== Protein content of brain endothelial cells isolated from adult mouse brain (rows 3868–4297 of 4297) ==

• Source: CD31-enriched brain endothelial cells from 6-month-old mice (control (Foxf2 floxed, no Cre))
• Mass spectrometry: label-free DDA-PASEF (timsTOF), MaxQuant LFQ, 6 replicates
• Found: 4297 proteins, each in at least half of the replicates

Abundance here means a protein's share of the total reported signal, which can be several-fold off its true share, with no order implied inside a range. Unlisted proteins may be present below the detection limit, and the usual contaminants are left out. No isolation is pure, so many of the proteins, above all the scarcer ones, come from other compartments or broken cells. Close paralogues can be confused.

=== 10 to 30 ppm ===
• Abcb6
• Abcc9
• Abi3
• Acvrl1
• Adam9
• Agap1
• Akt2
• Aldh16a1
• Aldh3b1
• Antxr1
• Aox1
• Ap1g2
• Arhgap25
• Arhgap29
• Aspa
• Atf2/Atf7
• Atg7
• Babam1
• Bak1
• Bche
• C1qc
• C2cd2
• Calb1
• Card19
• Casp7
• Ccdc43
• Ccdc9
• Cd180
• Cdc23
• Cemip2
• Cep170
• Cep41
• Cers1
• Cgn
• Clcn3
• Clic3
• Cog8
• Commd1
• Commd8
• Coq5
• Cpne2
• Cpt1b
• Cpt1c
• Ctdp1
• Daglb
• Dao
• Dapk3
• Dclk2
• Ddx18
• Ddx47
• Dennd3
• Dglucy
• Dmtn
• Dnajb12
• Dnajb14
• Dnajc6
• Dpf2
• Dpysl5
• Ecscr
• Eef1e1
• Efr3a
• Ehbp1l1
• Eif1ax
• Eif2b5
• Elp2
• Elp3
• Enpp1
• Epb41l5
• Exosc1
• Exosc5
• Exosc7
• Faah
• Fam91a1
• Fbxl20
• Fbxo2
• Fbxo3
• Fhit
• Fkbp10
• Fli1
• Fntb
• Frmpd4
• Gabarapl2
• Galnt16
• Gas7
• Gimap1
• Glipr2
• Glrx2
• Gnaz
• Golga4
• Golt1b
• Gtf2f2
• Hars2
• Hax1
• Hbs1l
• Hgsnat
• Higd2a
• Hikeshi
• Hist2h2aa1/H2ac20
• Hk2
• Homer3
• Hpcal4
• Icam1
• Ighm
• Ilkap
• Impact
• Inppl1
• Ipo11
• Iqsec1
• Jmjd8
• Kcna2
• Kcnab2
• Kidins220
• Kif21a
• Kxd1
• Las1l
• Lcn2
• Lef1
• Leo1
• Lin7a
• Llgl2
• Lrp8
• Lrrc40
• Lrrfip2
• Luc7l
• Ly6h
• Man1a2
• Man2a2
• Manea
• Map4k4
• Mapk14
• Mars2
• Mast4
• Max
• Mier1
• Mink1
• Mndal
• Mrpl19
• Mrpl22
• Mrpl30
• Mrpl33
• Mrpl47
• Mrpl49
• Mrpl50
• Mrpl55
• Mrps28
• Mrps5
• Mrs2
• Mtfp1
• Mtmr12
• Mtmr6
• Naaladl2
• Nbea
• Nemf
• Neu4
• Nfic
• Nipbl
• Nkiras2
• Nr3c1
• Nrbp1
• Nt5dc2
• Oga
• Osbpl2
• Otud6b
• Otulinl
• P2rx4
• Padi2
• Pak1ip1
• Paqr5
• Pcid2
• Pdcl3
• Pdgfrb
• Phyhip
• Phyhipl
• Pik3c2a
• Pik3r4
• Pla2g12a
• Plekhf2
• Polr2e
• Pomgnt2
• Ppig
• Ppm1e
• Ppp1r10
• Ppp1r1a
• Ppp1r9a
• Ppp1r9b
• Ppp4r3a
• Prkab1
• Prkca
• Prnp
• Ptdss2
• Ptp4a2
• Ptpn12
• Ptpn9
• Ptprb
• Pzp
• Q3TQI7, Splicing factor C9orf78 homolog
• Q9CYI0, Protein Njmu-R1
• Rapgef3
• Rbbp5
• Rbm42
• Rgcc
• Rhbdd2
• Rilpl1
• Rmnd1
• Rps6ka5
• Scrib
• Sec14l2
• Sec22a
• Selenon
• Sema7a
• Serpinc1
• Sirpa
• Slc12a6
• Slc25a32
• Slc25a40
• Slc29a1
• Slc32a1
• Slc35f2
• Slc35f6
• Slc52a3
• Smim20
• Smndc1
• Snap29
• Snrk
• Sod3
• Sorcs2
• Sox17
• Sra1
• Srd5a3
• Ssu72
• St6galnac3
• Stk10
• Stk38l
• Stx1a
• Stxbp6
• Syk
• Synpo2
• Tapbpl
• Tbc1d5
• Tbcc
• Terf2
• Tes
• Tex10
• Tgfb1
• Thoc5
• Thoc6
• Thumpd3
• Tigar
• Timm21
• Tk2
• Tmbim6
• Tmcc3
• Tmem143
• Tmem230
• Tmem231
• Tmem278
• Tnpo3
• Tns3
• Tp53rkb
• Tpcn1
• Trappc13
• Trim16
• Trim2
• Trim56
• Trip11
• Trip6
• Trir
• Trpv2
• Trrap
• Tsr2
• Ttc33
• Uba7
• Ube2h
• Ube2j1
• Umps
• Vipas39
• Vwa1
• Wdr6
• Wwox
• Ythdf3
• Zc2hc1a
• Znf787

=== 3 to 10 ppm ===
• Adcy4
• Adcy6
• Add2
• Afg3l1
• Aktip
• Amfr
• Amph
• Anapc1
• Ankle2
• Araf
• Arhgap12
• Arhgef18
• Atp9a
• Atpaf1
• B9d2
• Bcat1
• Bltp3b
• Btbd17
• Cadm3
• Cadps
• Ccdc25
• Ccm2
• Cdk9
• Cers4
• Cntnap1
• Cog5
• Commd4
• Cplx1
• Cpm
• Cracr2b
• Crmp1
• Crocc2
• Crybb1
• Cstf1
• Cyb5d2
• Daam2
• Dhtkd1
• Dhx16
• Dido1
• Dip2a
• Dock2
• Dolpp1
• Dop1b
• Dpp6
• Dynlrb2
• Ehbp1
• Enpp6
• Folh1
• Gad2
• Galns
• Gdap1l1
• Ggact
• Gpalpp1
• Gpr37l1
• Gprc5c
• Gsdmd
• Gsto1
• Gtf3c4
• Habp4
• Heatr5a
• Hhatl
• Ifi30
• Ifit1
• Inpp5f
• Ints4
• Kiaa2013
• Kng1
• Ldhd
• Lgi1
• Lonp2
• Lrrfip1
• Ltbp4
• Lyrm7
• Macroh2a2
• Mcam
• Men1
• Minpp1
• Mrpl2
• Mrpl4
• Mterf2
• Naa10/Naa11
• Nefh
• Nf1
• Nop16
• Nt5dc3
• Omp
• Osbpl11
• Paqr4
• Pard3
• Pde5a
• Pelo
• Pgghg
• Pik3r1
• Pitpnm2
• Plekhb1
• Polr2d
• Pomc
• Ppp2r1b
• Ppp3cb
• Prkd2
• Psmg1
• Ptpn2
• Ptpn6
• Ptprc
• Rab33b
• Rbfox2/Rbfox1
• Rbm26
• Rmdn2
• Rnf213
• Robo4
• Rpia
• Rrp12
• Septin3
• Serinc3
• Serpina1b
• Slc2a12
• Slc35b1
• Slc38a5
• Slc8a2
• Smdt1
• Sp1
• Spns2
• Srr
• St6galnac2
• Stk38
• Strip1
• Sult4a1
• Tbl1x
• Tmco3
• Tmem67
• Tmf1
• Tnpo2
• Tomm40l
• Tp53bp2
• Tpbg
• Trim65
• Tspan15
• Vps53
• Wipi2
• Xpo4
• Xxylt1
• Ythdf2
• Znf428
• Znf771
• Znf830

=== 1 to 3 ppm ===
• Mpo
• Myo5a
• Sptbn2